== Ubiquitin carboxyl-terminal hydrolase (Usp5) in Cricetulus griseus ==

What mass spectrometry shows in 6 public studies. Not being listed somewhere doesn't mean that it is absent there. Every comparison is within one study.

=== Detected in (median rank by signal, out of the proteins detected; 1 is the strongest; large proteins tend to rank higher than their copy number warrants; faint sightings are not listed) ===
CHO-K1 cells; #150 of 3000 (5 studies, 48 to 420)
CHO cells; #110 of 1100 (1 study)
CHO-K1GS cells; #940 of 4700 (1 study)